# Antkmt (Adenine nucleotide translocase lysine N-methyltransferase) in Mus musculus [Q501J2]

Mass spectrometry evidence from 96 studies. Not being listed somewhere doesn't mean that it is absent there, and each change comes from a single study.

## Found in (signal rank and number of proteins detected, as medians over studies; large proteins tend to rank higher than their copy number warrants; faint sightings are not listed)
- lens fiber cells  rank 1100 of 2300 (1 study)
- gastrocnemius muscle  rank 1900 of 4700 (2 studies, 1700 to 2100)
- subcutaneous white adipose tissue  rank 2400 of 6100 (1 study)
- gonadal adipose tissue  rank 2700 of 6400 (1 study)
- cardiomyocytes  rank 2600 of 5800 (2 studies, 1800 to 3500)
- soleus muscle  rank 2400 of 4900 (4 studies, 2200 to 2900)
- cortex  rank 3000 of 6700 (1 study)
- J774A.1 cells  rank 2900 of 5900 (1 study)
- mini-oocytes  rank 2900 of 6000 (1 study)
- small intestine epithelium  rank 2700 of 4900 (1 study)
- pancreatic cancer organoids  rank 2800 of 5100 (1 study)
- round spermatids  rank 3300 of 7000 (1 study)
- kidney tubules  rank 3100 of 6100 (2 studies, 2900 to 3300)
- heart  rank 2800 of 4900 (7 studies, 2300 to 4100)
- brain  rank 3600 of 7500 (6 studies, 1300 to 6700)
- pancreatic cancer cells  rank 3500 of 7100 (1 study)
- intestinal epithelial cells  rank 3600 of 7300 (1 study)
- C2C12 cells  rank 3300 of 6100 (2 studies, 2700 to 4000)
- hippocampus  rank 3700 of 7200 (2 studies, 3200 to 4300)
- large intestine  rank 3800 of 7300 (1 study)
- iKras PDAC cells  rank 3200 of 5100 (1 study)
- kidney  rank 3900 of 7100 (8 studies, middle half 3600 to 4700)
- brown adipose tissue  rank 4100 of 7900 (1 study)
- NIH-3T3 cells  rank 3800 of 6800 (1 study)
- MIN6 cells  rank 4300 of 8300 (1 study)
- left ventricle  rank 3400 of 5100 (2 studies, 3300 to 3500)
- embryonic fibroblasts  rank 4400 of 8500 (4 studies, 3300 to 4600)
- subcutaneous adipose tissue  rank 4500 of 8700 (1 study)
- right ventricle  rank 3400 of 4900 (1 study)
- lung  rank 4600 of 8300 (2 studies, 4100 to 5000)
- stomach  rank 4400 of 7700 (2 studies, 3200 to 5600)
- CD8+ T cells  rank 4200 of 6900 (3 studies, 3300 to 4600)
- Hepa 1-6 cells  rank 4500 of 7800 (1 study)
- liver  rank 4500 of 8000 (6 studies, 3000 to 5600)
- cortical neurons  rank 4700 of 8600 (1 study)
- colon  rank 4800 of 8800 (3 studies, 3400 to 6000)
- gonadal white adipocytes  rank 4500 of 7600 (1 study)
- primary neurons  rank 5200 of 9200 (1 study)
- cerebral cortex  rank 4600 of 7000 (1 study)
- cytotoxic T cells  rank 4500 of 6800 (3 studies, 4100 to 4500)
- hypothalamus  rank 4600 of 7100 (2 studies, 4500 to 4700)
- IMG microglial cells  rank 4800 of 7700 (2 studies, 4400 to 5300)
- visceral adipose tissue  rank 5100 of 8700 (1 study)
- podocytes  rank 4700 of 7400 (1 study)
- hippocampal neurons  rank 4900 of 8000 (1 study)
- dorsal root ganglion  rank 5200 of 8800 (2 studies, 4300 to 6100)
- bone marrow  rank 4900 of 7600 (2 studies, 3700 to 6100)
- hepatoma cells  rank 5300 of 8600 (1 study)
- BV-2 cells  rank 5400 of 8100 (1 study)
- kidney glomerulus  rank 5700 of 8800 (1 study)
- thalamus  rank 5900 of 8800 (1 study)
- glomeruli  rank 6600 of 9700 (1 study)

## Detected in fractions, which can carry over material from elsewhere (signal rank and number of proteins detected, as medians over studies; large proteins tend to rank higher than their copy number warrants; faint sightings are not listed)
- heart, mitochondria  rank 670 of 3000 (1 study)
- bone marrow, membranes  rank 2100 of 8500 (1 study)

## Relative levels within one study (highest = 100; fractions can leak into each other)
- heart 100, subcutaneous white adipose tissue 99, gonadal adipose tissue 91, kidney 84, down to spleen 31
- fractions of 4T1 cells: blebbisomes 100, motile vesicles 47, 2800 g pellet 14, large extracellular vesicles 6

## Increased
- LPS + IL-4 stimulation vs naive, in primary B cells from mouse lymph nodes, activated in culture: 6.2x (n=3)
- activated vs naive, in primary B cells from mouse lymph nodes: 15x (n=3)
- LPS and IL-4 (24 h) vs naive, in CD19+ B cells sorted from lymph nodes of adult C57BL/6 mice: 2.8x (n=3)
- Compound 27 Elovl1 inhibitor (7 days) vs vehicle, in membrane fraction of bone marrow cells from INR leukemic mice co-cultured with bone marrow endothelial cells: 1.7x (n=3)
- Zbed6 knockout vs wild type, in C2C12 mouse myoblast cells: 2x
- CD3/CD28 stimulation for 48 h vs not stimulated, Foxk1 knockout, in CD8+ T cells from wild-type mice: 1.7x (n=4)
- wild-type C. rodentium-attached cells (6 dpi) vs uninfected, in EpCAM+ colonic epithelial cells sorted from distal colon of C57BL/6 mice: 1.4x (n=3)
- CRM12 C. rodentium-attached cells (6 dpi) vs uninfected, in EpCAM+ colonic epithelial cells sorted from distal colon of C57BL/6 mice: 1.5x (n=3)
- CYLD-deficient vs wild-type, day 4 of reprogramming, in mouse embryonic fibroblasts and early iPSC colonies during reprogramming with Yamanaka factors: 1.7x (n=3)
- Ssbp1 knockout vs control, in ultrapure mitochondria isolated from hearts of 11-week-old mice: 2x (n=5)
- Ssbp1 knockout vs control, in ultrapure mitochondria isolated from hearts of 17-week-old mice: 2.7x (n=5)
- cardiac-specific Cox10 knockout vs wild type, in heart of young mice: 1.3x (n=5)
- Polrmt knockout vs control, in Percoll-purified mitochondria from hearts of mice: quantified only in Polrmt KO (n=9)
- Tfam knockout vs control, in Percoll-purified mitochondria from hearts of mice: quantified only in Tfam KO (n=2)
- Mterf4 knockout vs control, in Percoll-purified mitochondria from hearts of mice: quantified only in Mterf4 KO (n=4)
- Lrpprc knockout vs control, in Percoll-purified mitochondria from hearts of mice: quantified only in Lrpprc KO (n=3)
- Lrpprc knockout vs control at 7 weeks of age, in Percoll-purified mitochondria from hearts of mice: 2.3x (n=4)
- IMT vs vehicle, both on a chow diet, in ultrapure mitochondria isolated from liver of adult male C57BL/6N mice on a chow diet: 2.3x (n=3)
- IMT vs vehicle, both on a high-fat diet, in ultrapure mitochondria isolated from liver of adult male C57BL/6N mice on a high-fat diet: 1.5x (n=3)
- liver-specific Lonp1 knockout vs wild type, in liver of mice: 5.5x (n=3)
- early pachytene vs zygotene spermatocytes, in sorted male germ cells from mouse testis: 6.2x (n=3)
- cold (5 °C) vs thermoneutral (30 °C), 3 weeks, in subcutaneous white adipose tissue of male C57BL/6J mice: 2.2x (n=5)

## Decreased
- TLR9 ligand added vs none, in wild-type B cells stimulated with anti-IgM and anti-CD40, in splenic CD23+ B cells from mice, purified and stimulated in vitro: 1.9x (n=4)
- TLR9 ligand added vs none, in Rock1 knockout B cells stimulated with anti-IgM and anti-CD40, in splenic CD23+ B cells from mice, purified and stimulated in vitro: 2x (n=4)
- Usp30 knockout vs wild type, IL-2 maintained, in in vitro activated cytotoxic T lymphocytes from mouse, maintained in IL-2: 3.2x (n=4)
- Usp30 knockout vs wild type, both restimulated with anti-CD3 for 4.5 h, in in vitro activated cytotoxic T lymphocytes from mouse, maintained in IL-2: 3.4x (n=4)
- Usp30 knockout vs wild type, both restimulated with anti-CD3 for 4.5 h plus cycloheximide, in in vitro activated cytotoxic T lymphocytes from mouse, maintained in IL-2: 13x (n=4)
- heterozygous Chchd10 mutant knock-in vs wild type, in heart tissue of mice: 1.4x (n=4)
- 4 weeks vs 1 week of age, in liver of C57BL/6J mice: 2.2x (n=10)
- IgE and IL-4 vs untreated, in cultured primary mouse mast cells: 2.1x (n=4)
- low arginine vs normal arginine medium, both with DMSO, in mouse MBEC4 brain microvascular endothelial cells: 3.3x (n=3)
- low arginine vs normal arginine medium, both with GCN2iB, in mouse MBEC4 brain microvascular endothelial cells: 1.8x (n=3)
- Pkp2 conditional knockout vs control, in right ventricle of mice: 1.6x (n=5)
- round spermatids vs late diplotene spermatocytes, in sorted male germ cells from mouse testis: 2.3x (n=3)

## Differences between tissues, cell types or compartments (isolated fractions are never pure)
- MoVes vs large EVs, in extracellular vesicles from mouse 4T1 breast cancer cells: 6.6x higher (n=3)